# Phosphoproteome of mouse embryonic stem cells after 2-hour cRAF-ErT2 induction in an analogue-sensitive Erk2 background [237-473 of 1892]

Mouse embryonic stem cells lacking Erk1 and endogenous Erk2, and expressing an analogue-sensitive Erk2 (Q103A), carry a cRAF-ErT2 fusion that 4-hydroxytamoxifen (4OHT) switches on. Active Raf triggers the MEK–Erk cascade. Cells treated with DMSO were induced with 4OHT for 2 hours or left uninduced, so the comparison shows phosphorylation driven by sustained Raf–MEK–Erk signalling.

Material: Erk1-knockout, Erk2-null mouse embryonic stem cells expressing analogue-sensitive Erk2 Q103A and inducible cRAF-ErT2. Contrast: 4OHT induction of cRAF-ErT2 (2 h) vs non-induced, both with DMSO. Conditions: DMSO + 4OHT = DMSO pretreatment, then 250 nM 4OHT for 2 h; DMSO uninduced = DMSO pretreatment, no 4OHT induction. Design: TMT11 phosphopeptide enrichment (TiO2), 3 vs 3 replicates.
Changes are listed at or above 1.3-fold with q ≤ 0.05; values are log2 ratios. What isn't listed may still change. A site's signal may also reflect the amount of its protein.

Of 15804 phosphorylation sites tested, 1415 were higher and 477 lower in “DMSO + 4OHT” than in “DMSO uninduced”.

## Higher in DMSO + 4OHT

| gene | residue | protein id | name | log2 fold change | same direction in | q |
| --- | --- | --- | --- | --- | --- | --- |
| R3hdm2 | S381 | Q80TM6 | R3H domain-containing protein 2 | +2.1 | 3/3 | 0.02 |
| Dmxl1 | S922 | Q6PNC0 | DmX-like protein 1 | +2.1 | 3/3 | 0.001 |
| Pex1 | S1217 | Q5BL07 | Peroxisomal ATPase PEX1 | +2.1 | 3/3 | 0.001 |
| Sipa1l2 | S1472 | Q80TE4 | Signal-induced proliferation-associated 1-like protein 2 | +2.1 | 3/3 | 0.0005 |
| Polr1f | S318 | Q78WZ7 | DNA-directed RNA polymerase I subunit RPA43 | +2.1 | 3/3 | 0.006 |
| Akap12 | S895 | Q9WTQ5 | A-kinase anchor protein 12 | +2.1 | 3/3 | 0.0006 |
| Akap12 | S270 | Q9WTQ5 | A-kinase anchor protein 12 | +2.0 | 3/3 | 0.04 |
| Syn1 | S67 | O88935 | Synapsin-1 | +2.0 | 3/3 | 0.0003 |
| Atg2b | S381 | Q80XK6 | Autophagy-related protein 2 homolog B | +2.0 | 3/3 | 0.002 |
| Plec | S4413 | Q9QXS1 | Plectin | +2.0 | 3/3 | 0.0008 |
| Rif1 | S1407 | Q6PR54 | Telomere-associated protein RIF1 | +2.0 | 3/3 | 0.001 |
| Fbxo30 | S383 | Q8BJL1 | F-box only protein 30 | +2.0 | 3/3 | 0.0007 |
| Peg10 | S307 | Q7TN75 | Retrotransposon-derived protein PEG10 | +2.0 | 3/3 | 0.0007 |
| Mprip | S617 | P97434 | Myosin phosphatase Rho-interacting protein | +2.0 | 3/3 | 0.0004 |
| Zc3h11a | S294 | Q6NZF1 | Zinc finger CCCH domain-containing protein 11A | +2.0 | 3/3 | 0.004 |
| Ythdc1 | S118 | E9Q5K9 | YTH domain-containing protein 1 | +2.0 | 3/3 | 0.002 |
| Arhgap5 | S1196 and/or S1203 | P97393 | Rho GTPase-activating protein 5 | +2.0 | 3/3 | 0.001 |
| Arvcf | S914 | P98203 | Splicing regulator ARVCF | +2.0 | 3/3 | 0.0006 |
| Plekha7 | S1093 | Q3UIL6 | Pleckstrin homology domain-containing family A member 7 | +2.0 | 3/3 | 0.002 |
| Psme4 | S1746 | Q5SSW2 | Proteasome activator complex subunit 4 | +2.0 | 3/3 | 0.02 |
| ZFP36L1 | S92 | Q07352 | mRNA decay activator protein ZFP36L1 | +2.0 | 3/3 | 0.001 |
| FCHSD1 | S425 and/or S430 | Q86WN1 | F-BAR and double SH3 domains protein 1 | +2.0 | 3/3 | 0.0007 |
| Ncl | T307 | P09405 | Nucleolin | +2.0 | 3/3 | 0.002 |
| Hook1 | S167 | Q8BIL5 | Protein Hook homolog 1 | +2.0 | 3/3 | 0.0006 |
| Flna | S968 | Q8BTM8 | Filamin-A | +2.0 | 3/3 | 0.002 |
| Shq1 | S556 | Q7TMX5 | Protein SHQ1 homolog | +2.0 | 3/3 | 0.002 |
| OXR1 | S202 | Q8N573 | Oxidation resistance protein 1 | +2.0 | 3/3 | 0.0003 |
| Gapvd1 | S1017 | Q6PAR5 | GTPase-activating protein and VPS9 domain-containing protein 1 | +2.0 | 3/3 | 0.002 |
| Erf | S21 | P70459 | ETS domain-containing transcription factor ERF | +2.0 | 3/3 | 0.0003 |
| S100pbp | S294 | Q9D5K4 | S100P-binding protein | +2.0 | 3/3 | 0.0008 |
| Cttnbp2nl | S559 and/or S562 | Q99LJ0 | CTTNBP2 N-terminal-like protein | +2.0 | 3/3 | 0.005 |
| Raf1 | S642 | Q99N57 | RAF proto-oncogene serine/threonine-protein kinase | +2.0 | 3/3 | 0.001 |
| Acaca | S25 | Q5SWU9 | Acetyl-CoA carboxylase 1 | +2.0 | 3/3 | 0.0007 |
| Epha2 | S902 | Q03145 | Ephrin type-A receptor 2 | +2.0 | 3/3 | 0.0004 |
| Pex1 | S1210 | Q5BL07 | Peroxisomal ATPase PEX1 | +2.0 | 3/3 | 0.0007 |
| Gtse1 | S311 | Q8R080 | G2 and S phase-expressed protein 1 | +2.0 | 3/3 | 0.004 |
| Epha2 | S893 | Q03145 | Ephrin type-A receptor 2 | +1.9 | 3/3 | 0.002 |
| Tns3 | S745 | Q5SSZ5 | Tensin-3 | +1.9 | 3/3 | 0.0006 |
| FLNC | S2236 | Q14315 | Filamin-C | +1.9 | 3/3 | 0.007 |
| Lmtk2 | S788 | Q3TYD6 | Serine/threonine-protein kinase LMTK2 | +1.9 | 3/3 | 0.0004 |
| Phf2 | S893 | Q9WTU0 | Lysine-specific demethylase PHF2 | +1.9 | 3/3 | 0.006 |
| Eif4b | S495 | Q8BGD9 | Eukaryotic translation initiation factor 4B | +1.9 | 3/3 | 0.0006 |
| Epha2 | S898 | Q03145 | Ephrin type-A receptor 2 | +1.9 | 3/3 | 0.0004 |
| Arhgef1 | S905 | Q61210 | Rho guanine nucleotide exchange factor 1 | +1.9 | 3/3 | 0.0004 |
| Phip | S1315 | Q8VDD9 | PH-interacting protein | +1.9 | 3/3 | 0.0008 |
| Raf1 | S43 | Q99N57 | RAF proto-oncogene serine/threonine-protein kinase | +1.9 | 3/3 | 0.002 |
| Cttnbp2nl | S567 | Q99LJ0 | CTTNBP2 N-terminal-like protein | +1.9 | 3/3 | 0.003 |
| Atg2b | S255 | Q80XK6 | Autophagy-related protein 2 homolog B | +1.9 | 3/3 | 0.02 |
| Nisch | T1371 | Q80TM9 | Nischarin | +1.9 | 3/3 | 0.03 |
| RPS6KB1 | S447 | P23443 | Ribosomal protein S6 kinase beta-1 | +1.9 | 3/3 | 0.01 |
| Def6 | S597 | Q8C2K1 | Differentially expressed in FDCP 6 | +1.9 | 3/3 | 0.0006 |
| Srrm1 | S418 | Q52KI8 | Serine/arginine repetitive matrix protein 1 | +1.9 | 3/3 | 0.02 |
| Tgs1 | S849 | Q923W1 | Trimethylguanosine synthase | +1.9 | 3/3 | 0.002 |
| RPS6KA6 | S394 | Q9UK32 | Ribosomal protein S6 kinase alpha-6 | +1.9 | 3/3 | 0.02 |
| Fbxo38 | S624 | Q8BMI0 | F-box only protein 38 | +1.9 | 3/3 | 0.001 |
| DRP2 | T144 | Q13474 | Dystrophin-related protein 2 | +1.9 | 3/3 | 0.009 |
| Gigyf2 | S30 | Q6Y7W8 | GRB10-interacting GYF protein 2 | +1.9 | 3/3 | 0.0003 |
| Zzz3 | S97 | Q6KAQ7 | ZZ-type zinc finger-containing protein 3 | +1.9 | 3/3 | 0.001 |
| Tom1 | S180 | O88746 | Target of Myb1 membrane trafficking protein | +1.9 | 3/3 | 0.0009 |
| Rbm15 | S124 | Q0VBL3 | RNA-binding protein 15 | +1.9 | 3/3 | 0.0007 |
| Lrch2 | S529 | Q3UMG5 | Leucine-rich repeat and calponin homology domain-containing protein 2 | +1.9 | 3/3 | 0.02 |
| Parg | S318 | O88622 | Poly(ADP-ribose) glycohydrolase | +1.9 | 3/3 | 0.005 |
| Nup153 | S331 | E9Q3G8 | Nuclear pore complex protein Nup153 | +1.9 | 3/3 | 0.0003 |
| Golga4 | T39 | Q91VW5 | Golgin subfamily A member 4 | +1.9 | 3/3 | 0.008 |
| Znf704 | T88 | Q9ERQ3 | Zinc finger protein 704 | +1.9 | 3/3 | 0.01 |
| RPS6KA6 | S372 and/or S378 | Q9UK32 | Ribosomal protein S6 kinase alpha-6 | +1.9 | 3/3 | 0.0005 |
| Tbc1d5 | S578 | Q80XQ2 | TBC1 domain family member 5 | +1.9 | 3/3 | 0.01 |
| Ahnak | S5563 | E9Q616 | AHNAK nucleoprotein | +1.9 | 3/3 | 0.0008 |
| Tcf20 | S1550 | Q9EPQ8 | Transcription factor 20 | +1.9 | 3/3 | 0.04 |
| YTHDF2 | S4 | Q9Y5A9 | YTH domain-containing family protein 2 | +1.9 | 3/3 | 0.0004 |
| Zc3h11a | T744 | Q6NZF1 | Zinc finger CCCH domain-containing protein 11A | +1.9 | 3/3 | 0.0006 |
| Raf1 | S296 | Q99N57 | RAF proto-oncogene serine/threonine-protein kinase | +1.8 | 3/3 | 0.002 |
| Slmap | S148 | Q3URD3 | Sarcolemmal membrane-associated protein | +1.8 | 3/3 | 0.0009 |
| Washc4 | S7 | Q3UMB9 | WASH complex subunit 4 | +1.8 | 3/3 | 0.001 |
| Ubl7 | S2 | Q91W67 | Ubiquitin-like protein 7 | +1.8 | 3/3 | 0.0009 |
| YTHDF2 | S5 | Q9Y5A9 | YTH domain-containing family protein 2 | +1.8 | 3/3 | 0.0004 |
| Dync1li1 | T512 | Q8R1Q8 | Cytoplasmic dynein 1 light intermediate chain 1 | +1.8 | 3/3 | 0.002 |
| Mybbp1a | T1191 | Q7TPV4 | Myb-binding protein 1A | +1.8 | 3/3 | 0.002 |
| Mvb12a | S161 | Q78HU3 | Multivesicular body subunit 12A | +1.8 | 3/3 | 0.0006 |
| Skt | S1551 | A2AQ25 | Sickle tail protein | +1.8 | 3/3 | 0.04 |
| Anp32a/Anp32c | S17 | O35381 | Acidic leucine-rich nuclear phosphoprotein 32 family member A | +1.8 | 3/3 | 0.001 |
| Phf2 | S1057 | Q9WTU0 | Lysine-specific demethylase PHF2 | +1.8 | 3/3 | 0.001 |
| Cdca2 | S207 | Q14B71 | Cell division cycle-associated protein 2 | +1.8 | 3/3 | 0.002 |
| Palld | S901 | Q9ET54 | Palladin | +1.8 | 3/3 | 0.003 |
| Tnfrsf21 | S541 | Q9EPU5 | Tumor necrosis factor receptor superfamily member 21 | +1.8 | 3/3 | 0.01 |
| Iqsec1 | S108 | Q8R0S2 | IQ motif and SEC7 domain-containing protein 1 | +1.8 | 3/3 | 0.004 |
| Hspb8 | S87 | Q9JK92 | Heat shock protein beta-8 | +1.8 | 3/3 | 0.0009 |
| Mtmr14 | S644 | Q8VEL2 | Phosphatidylinositol-3,5-bisphosphate 3-phosphatase MTMR14 | +1.8 | 3/3 | 0.001 |
| Map1b | S1391 | P14873 | Microtubule-associated protein 1B | +1.8 | 3/3 | 0.0009 |
| R3hdm2 | S393 | Q80TM6 | R3H domain-containing protein 2 | +1.8 | 3/3 | 0.008 |
| Pdap1 | S176 | Q3UHX2 | 28 kDa heat- and acid-stable phosphoprotein | +1.8 | 3/3 | 0.003 |
| Hectd1 | S1395 | Q69ZR2 | E3 ubiquitin-protein ligase HECTD1 | +1.8 | 3/3 | 0.001 |
| Zfyve16 | S888 | Q80U44 | Zinc finger FYVE domain-containing protein 16 | +1.8 | 3/3 | 0.001 |
| Fam114a2 | S119 | Q8VE88 | Protein FAM114A2 | +1.8 | 3/3 | 0.0007 |
| Pum2 | S587 | Q80U58 | Pumilio homolog 2 | +1.8 | 3/3 | 0.02 |
| Cct3 | S252 | P80318 | T-complex protein 1 subunit gamma | +1.8 | 3/3 | 0.001 |
| Zc3h11a | S743 | Q6NZF1 | Zinc finger CCCH domain-containing protein 11A | +1.8 | 3/3 | 0.001 |
| Dennd4a | S1151 and/or S1152 | E9Q8V6 | DENN domain containing 4A | +1.8 | 3/3 | 0.02 |
| Cep131 | S114 | Q62036 | Centrosomal protein of 131 kDa | +1.8 | 3/3 | 0.002 |
| Ank3 | S1451 | G5E8K5 | Ankyrin-3 | +1.8 | 3/3 | 0.04 |
| Tcea3 | T125 | P23881 | Transcription elongation factor A protein 3 | +1.8 | 3/3 | 0.005 |
| Aspscr1 | S279 | Q8VBT9 | Tether containing UBX domain for GLUT4 | +1.8 | 3/3 | 0.0004 |
| Knl1 | S60 | Q66JQ7 | Outer kinetochore KNL1 complex subunit KNL1 | +1.8 | 3/3 | 0.0008 |
| Erbb2 | S1108 | P70424 | Receptor tyrosine-protein kinase erbB-2 | +1.7 | 3/3 | 0.001 |
| Itgam | S634 | P05555 | Integrin alpha-M | +1.7 | 3/3 | 0.003 |
| Hnrnpf | S104 | Q9Z2X1 | Heterogeneous nuclear ribonucleoprotein F | +1.7 | 3/3 | 0.0009 |
| Herc1 | S2718 | E9PZP8 | HECT-type E3 ubiquitin transferase | +1.7 | 3/3 | 0.0007 |
| Rab11fip5 | S541 | Q8R361 | Rab11 family-interacting protein 5 | +1.7 | 3/3 | 0.004 |
| Gtse1 | T71 | Q8R080 | G2 and S phase-expressed protein 1 | +1.7 | 3/3 | 0.0007 |
| Zfyve9 | S28 | A2A8R0 | Zinc finger FYVE domain-containing protein | +1.7 | 3/3 | 0.002 |
| Mybbp1a | T8 | Q7TPV4 | Myb-binding protein 1A | +1.7 | 3/3 | 0.003 |
| Lrch2 | S526 | Q3UMG5 | Leucine-rich repeat and calponin homology domain-containing protein 2 | +1.7 | 3/3 | 0.02 |
| Gtse1 | S73 | Q8R080 | G2 and S phase-expressed protein 1 | +1.7 | 3/3 | 0.0007 |
| MYO5A | S1652 | Q9Y4I1 | Unconventional myosin-Va | +1.7 | 3/3 | 0.0008 |
| Cmtr1 | T29 | Q9DBC3 | Cap-specific mRNA (nucleoside-2'-O-)-methyltransferase 1 | +1.7 | 3/3 | 0.0006 |
| Rptor | S719 | Q8K4Q0 | Regulatory-associated protein of mTOR | +1.7 | 3/3 | 0.0006 |
| Evl | T341 | P70429 | Ena/VASP-like protein | +1.7 | 3/3 | 0.003 |
| Akap12 | S892 | Q9WTQ5 | A-kinase anchor protein 12 | +1.7 | 3/3 | 0.0008 |
| GPS1 | S474 | Q13098 | COP9 signalosome complex subunit 1 | +1.7 | 3/3 | 0.0006 |

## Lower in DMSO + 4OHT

| gene name | residue | protein id | description | log2 fold change | same direction in | q |
| --- | --- | --- | --- | --- | --- | --- |
| Pcm1 | S356 | Q9R0L6 | Pericentriolar material 1 protein | -0.9 | 3/3 | 0.01 |
| Nab2 | S159 | Q61127 | NGFI-A-binding protein 2 | -0.9 | 3/3 | 0.02 |
| FRS2 | S445 | Q8WU20 | Fibroblast growth factor receptor substrate 2 | -0.9 | 3/3 | 0.01 |
| Clasp1 | S558 | Q80TV8 | CLIP-associating protein 1 | -0.9 | 3/3 | 0.009 |
| Rragc | S381 | Q99K70 | Ras-related GTP-binding protein C | -0.9 | 3/3 | 0.02 |
| Fam117b | S10 | Q3U3E2 | Protein FAM117B | -0.9 | 3/3 | 0.05 |
| Erc1 | S17 | Q99MI1 | ELKS/Rab6-interacting/CAST family member 1 | -0.9 | 3/3 | 0.007 |
| Msl1 | T388 | Q6PDM1 | Male-specific lethal 1 homolog | -0.9 | 3/3 | 0.05 |
| Ppp2r5b | S44 | Q6PD28 | Serine/threonine-protein phosphatase 2A 56 kDa regulatory subunit beta isoform | -0.8 | 3/3 | 0.01 |
| Smarca4 | T1390 | Q3TKT4 | SWI/SNF-related matrix-associated actin-dependent regulator of chromatin subfamily A member 4 | -0.8 | 3/3 | 0.04 |
| Hdac4 | S465 | Q6NZM9 | Histone deacetylase 4 | -0.8 | 3/3 | 0.02 |
| Rbmxl2 | S329 | Q9DAE2 |  | -0.8 | 3/3 | 0.02 |
| Ahdc1 | S630 | Q6PAL7 | Transcription factor Gibbin | -0.8 | 3/3 | 0.02 |
| Numa1 | S1835 | E9Q7G0 | Nuclear mitotic apparatus protein 1 | -0.8 | 3/3 | 0.01 |
| Proser1 | S500 | Q5PRE5 | Proline and serine-rich protein 1 | -0.8 | 3/3 | 0.03 |
| Rbmxl1 | S181 | Q91VM5 | RNA binding motif protein, X-linked-like-1 | -0.8 | 3/3 | 0.04 |
| Parva | S19 | Q9EPC1 | Alpha-parvin | -0.8 | 3/3 | 0.03 |
| Ncoa2 | S699 | Q61026 | Nuclear receptor coactivator 2 | -0.8 | 3/3 | 0.005 |
| Tjp1 | S313 and/or S315 | P39447 | Tight junction protein 1 | -0.8 | 3/3 | 0.02 |
| MNAT1 | T51 | P51948 | CDK-activating kinase assembly factor MAT1 | -0.8 | 3/3 | 0.04 |
| Tns3 | Y773 | Q5SSZ5 | Tensin-3 | -0.8 | 3/3 | 0.01 |
| Ube2t | S193 | Q9CQ37 | Ubiquitin-conjugating enzyme E2 T | -0.8 | 3/3 | 0.01 |
| Afap1 | S712 | Q80YS6 | Actin filament-associated protein 1 | -0.8 | 3/3 | 0.006 |
| Sema4b | S780 | Q62179 | Semaphorin-4B | -0.8 | 3/3 | 0.01 |
| Srrm1 | S784 | Q52KI8 | Serine/arginine repetitive matrix protein 1 | -0.8 | 3/3 | 0.008 |
| Cep170 | S358 | Q6A065 | Centrosomal protein of 170 kDa | -0.8 | 3/3 | 0.03 |
| Myo9b | S1302 | Q9QY06 | Unconventional myosin-IXb | -0.8 | 3/3 | 0.003 |
| Srrm2 | S1846 | Q8BTI8 | Serine/arginine repetitive matrix protein 2 | -0.8 | 3/3 | 0.04 |
| Tln1 | S1271 | P26039 | Talin-1 | -0.8 | 3/3 | 0.02 |
| Ncor1 | S2201 | Q60974 | Nuclear receptor corepressor 1 | -0.8 | 3/3 | 0.003 |
| WDR59 | S603 | Q6PJI9 | GATOR2 complex protein WDR59 | -0.8 | 3/3 | 0.02 |
| Kdm3b | S557 | Q6ZPY7 | Lysine-specific demethylase 3B | -0.8 | 3/3 | 0.007 |
| GNAS | S995 | Q5JWF2 | Guanine nucleotide-binding protein G(s) subunit alpha isoforms XLas | -0.8 | 3/3 | 0.03 |
| CHD4 | S1308 | Q14839 | Chromodomain-helicase-DNA-binding protein 4 | -0.8 | 3/3 | 0.02 |
| Map4k4 | S836 | P97820 | Mitogen-activated protein kinase kinase kinase kinase 4 | -0.8 | 3/3 | 0.005 |
| Ulk1 | T716 | O70405 | Serine/threonine-protein kinase ULK1 | -0.8 | 3/3 | 0.04 |
| Nufip2 | T221 | Q5F2E7 | FMR1-interacting protein NUFIP2 | -0.8 | 3/3 | 0.01 |
| Hectd1 | S1575 | Q69ZR2 | E3 ubiquitin-protein ligase HECTD1 | -0.8 | 3/3 | 0.01 |
| Srrm2 | S1729 and/or S1731 | Q8BTI8 | Serine/arginine repetitive matrix protein 2 | -0.8 | 3/3 | 0.03 |
| Cdc25a | S284 | P48964 | M-phase inducer phosphatase 1 | -0.8 | 3/3 | 0.01 |
| ATRX | S213 | P46100 | Transcriptional regulator ATRX | -0.8 | 3/3 | 0.005 |
| VCPIP1 | S747 | Q96JH7 | Deubiquitinating protein VCPIP1 | -0.8 | 3/3 | 0.03 |
| Edc4 | S919 | Q3UJB9 | Enhancer of mRNA-decapping protein 4 | -0.8 | 3/3 | 0.04 |
| Ubxn6 | S36 | Q99PL6 | UBX domain-containing protein 6 | -0.8 | 3/3 | 0.006 |
| Mbd3 | S85 | Q9Z2D8 | Methyl-CpG-binding domain protein 3 | -0.8 | 3/3 | 0.04 |
| Rbmxl2 | S330 | Q9DAE2 |  | -0.8 | 3/3 | 0.03 |
| Ulk1 | S538 | O70405 | Serine/threonine-protein kinase ULK1 | -0.8 | 3/3 | 0.009 |
| Cep162 | S899 | Q6ZQ06 | Centrosomal protein of 162 kDa | -0.8 | 3/3 | 0.04 |
| Cactin | S80 and/or S82 | Q9CS00 | Splicing factor Cactin | -0.8 | 3/3 | 0.05 |
| Palm | T141 | Q9Z0P4 | Paralemmin-1 | -0.8 | 3/3 | 0.05 |
| Map1b | S1403 | P14873 | Microtubule-associated protein 1B | -0.8 | 3/3 | 0.03 |
| Rps6kc1 | S634 | Q8BLK9 | Ribosomal protein S6 kinase delta-1 | -0.8 | 3/3 | 0.01 |
| Aff4 | S544 | Q9ESC8 | AF4/FMR2 family member 4 | -0.8 | 3/3 | 0.04 |
| Phf3 | T385 | B2RQG2 | PHD finger protein 3 | -0.8 | 3/3 | 0.03 |
| Srrm2 | S1927 | Q8BTI8 | Serine/arginine repetitive matrix protein 2 | -0.8 | 3/3 | 0.04 |
| Srek1ip1 | S97 | Q4V9W2 | Protein SREK1IP1 | -0.8 | 3/3 | 0.02 |
| PDE4D/PDE4B | S197 | Q08499 | 3',5'-cyclic-AMP phosphodiesterase 4D | -0.8 | 3/3 | 0.009 |
| Znf414 | S283 | Q9DCK4 | Zinc finger protein 414 | -0.8 | 3/3 | 0.04 |
| Akap12 | S767 | Q9WTQ5 | A-kinase anchor protein 12 | -0.8 | 3/3 | 0.04 |
| Tcea3 | S139 | P23881 | Transcription elongation factor A protein 3 | -0.8 | 3/3 | 0.01 |
| Map4k4 | T617 | P97820 | Mitogen-activated protein kinase kinase kinase kinase 4 | -0.8 | 3/3 | 0.01 |
| Ei24 | S56 | Q61070 | Etoposide-induced protein 2.4 | -0.8 | 3/3 | 0.02 |
| Med7 | S195 | Q9CZB6 | Mediator of RNA polymerase II transcription subunit 7 | -0.8 | 3/3 | 0.01 |
| Ncor2 | S1220 | Q9WU42 | Nuclear receptor corepressor 2 | -0.8 | 3/3 | 0.01 |
| Erc1 | S21 | Q99MI1 | ELKS/Rab6-interacting/CAST family member 1 | -0.8 | 3/3 | 0.007 |
| Mknk2 | S431 | Q8CDB0 | MAP kinase-interacting serine/threonine-protein kinase 2 | -0.7 | 3/3 | 0.02 |
| Pphln1 | S221 | Q8K2H1 | Periphilin-1 | -0.7 | 3/3 | 0.03 |
| MAP3K7 | S371 | O43318 | Mitogen-activated protein kinase kinase kinase 7 | -0.7 | 3/3 | 0.05 |
| Tcea3 | S144 | P23881 | Transcription elongation factor A protein 3 | -0.7 | 3/3 | 0.006 |
| Arhgef17 | S79 | Q80U35 | Rho guanine nucleotide exchange factor 17 | -0.7 | 3/3 | 0.01 |
| Srrm1 | S793 | Q52KI8 | Serine/arginine repetitive matrix protein 1 | -0.7 | 3/3 | 0.04 |
| Shroom3 | T909 | Q9QXN0 | Protein Shroom3 | -0.7 | 3/3 | 0.02 |
| Rybp | S130 | Q8CCI5 | RING1 and YY1-binding protein | -0.7 | 3/3 | 0.005 |
| Oxsr1 | S324 | Q6P9R2 | Serine/threonine-protein kinase OSR1 | -0.7 | 3/3 | 0.02 |
| Ulk1 | S718 | O70405 | Serine/threonine-protein kinase ULK1 | -0.7 | 3/3 | 0.04 |
| Aff4 | S548 | Q9ESC8 | AF4/FMR2 family member 4 | -0.7 | 3/3 | 0.02 |
| Zcchc8 | S426 | Q9CYA6 | Zinc finger CCHC domain-containing protein 8 | -0.7 | 3/3 | 0.04 |
| CLASP2 | S326 | O75122 | CLIP-associating protein 2 | -0.7 | 3/3 | 0.01 |
| Srrm2 | T1654 | Q8BTI8 | Serine/arginine repetitive matrix protein 2 | -0.7 | 3/3 | 0.02 |
| Znf106 | S981 | O88466 | Zinc finger protein 106 | -0.7 | 3/3 | 0.02 |
| Acaca | S29 | Q5SWU9 | Acetyl-CoA carboxylase 1 | -0.7 | 3/3 | 0.003 |
| YTHDF2 | S394 | Q9Y5A9 | YTH domain-containing family protein 2 | -0.7 | 3/3 | 0.05 |
| CLASP2 | S323 | O75122 | CLIP-associating protein 2 | -0.7 | 3/3 | 0.009 |
| Setd5 | S1043 | Q5XJV7 | Histone-lysine N-methyltransferase SETD5 | -0.7 | 3/3 | 0.03 |
| Eif4g2 | T507 | Q62448 | Eukaryotic translation initiation factor 4 gamma 2 | -0.7 | 3/3 | 0.03 |
| Sh3pxd2a | S643 | O89032 | SH3 and PX domain-containing protein 2A | -0.7 | 3/3 | 0.02 |
| SNRPD2 | S2 | P62316 | Small nuclear ribonucleoprotein Sm D2 | -0.7 | 3/3 | 0.03 |
| Birc6 | S2245 | O88738 | Dual E2 ubiquitin-conjugating enzyme/E3 ubiquitin-protein ligase BIRC6 | -0.7 | 3/3 | 0.02 |
| Sash1 | S805 | P59808 | SAM and SH3 domain-containing protein 1 | -0.7 | 3/3 | 0.02 |
| Sfr1 | S121 | Q8BP27 | Swi5-dependent recombination DNA repair protein 1 homolog | -0.7 | 3/3 | 0.01 |
| Med1 | S1403 | Q925J9 | Mediator of RNA polymerase II transcription subunit 1 | -0.7 | 3/3 | 0.04 |
| Rif1 | S1543 | Q6PR54 | Telomere-associated protein RIF1 | -0.7 | 3/3 | 0.03 |
| Dennd4c | S720 | A6H8H2 | DENN domain-containing protein 4C | -0.7 | 3/3 | 0.03 |
| Ints1 | S1329 | Q6P4S8 | Integrator complex subunit 1 | -0.7 | 3/3 | 0.03 |
| Ahnak | S5525 | E9Q616 | AHNAK nucleoprotein | -0.7 | 3/3 | 0.04 |
| Bcas3 | S488 | Q8CCN5 | BCAS3 microtubule associated cell migration factor | -0.7 | 3/3 | 0.01 |
| Zfand2b | S173 | Q91X58 | AN1-type zinc finger protein 2B | -0.7 | 3/3 | 0.01 |
| Plcb4 | T886 | Q91UZ1 | Phosphoinositide phospholipase C | -0.7 | 3/3 | 0.02 |
| TFEB | S227 | P19484 | Transcription factor EB | -0.7 | 3/3 | 0.02 |
| Arhgap12 | S199 | Q8C0D4 | Rho GTPase-activating protein 12 | -0.7 | 3/3 | 0.01 |
| Anks1a | S636 | P59672 | Ankyrin repeat and SAM domain-containing protein 1A | -0.7 | 3/3 | 0.02 |
| Phf3 | S125 | B2RQG2 | PHD finger protein 3 | -0.7 | 3/3 | 0.03 |
| Gipc1 | T238 | Q9Z0G0 | PDZ domain-containing protein GIPC1 | -0.7 | 3/3 | 0.03 |
| Lmnb1 | S405 | P14733 | Lamin-B1 | -0.7 | 3/3 | 0.02 |
| RPS10/RPS10P5 | T148 | P46783 | Small ribosomal subunit protein eS10 | -0.7 | 3/3 | 0.01 |
| Ipmk | S19 | Q7TT16 | Inositol polyphosphate multikinase | -0.7 | 3/3 | 0.05 |
| Kif20b | S649 | Q80WE4 | Kinesin-like protein KIF20B | -0.7 | 3/3 | 0.005 |
| Eif4g1 | S1146 | Q6NZJ6 | Eukaryotic translation initiation factor 4 gamma 1 | -0.7 | 3/3 | 0.01 |
| Mink1 | S746 | Q9JM52 | Misshapen-like kinase 1 | -0.7 | 3/3 | 0.02 |
| Rybp | S127 | Q8CCI5 | RING1 and YY1-binding protein | -0.7 | 3/3 | 0.005 |
| Elac2 | S797 | Q80Y81 | Zinc phosphodiesterase ELAC protein 2 | -0.7 | 3/3 | 0.03 |
| Dennd2b | S28 | Q924W7 | DENN domain-containing protein 2B | -0.7 | 3/3 | 0.04 |
| Cybc1 | S176 and/or S178 | Q3TYS2 | Cytochrome b-245 chaperone 1 | -0.7 | 3/3 | 0.02 |
| PTK2 | S463 | Q05397 | Focal adhesion kinase 1 | -0.7 | 3/3 | 0.03 |
| Bahcc1 | S2441 | Q3UHR0 | BAH and coiled-coil domain-containing protein 1 | -0.7 | 3/3 | 0.03 |
| Fsd1 | S486 | Q7TPM6 | Fibronectin type III and SPRY domain-containing protein 1 | -0.7 | 3/3 | 0.04 |
| Rif1 | S1416 | Q6PR54 | Telomere-associated protein RIF1 | -0.7 | 3/3 | 0.02 |
| SRSF10 | S106 | O75494 | Serine/arginine-rich splicing factor 10 | -0.7 | 3/3 | 0.03 |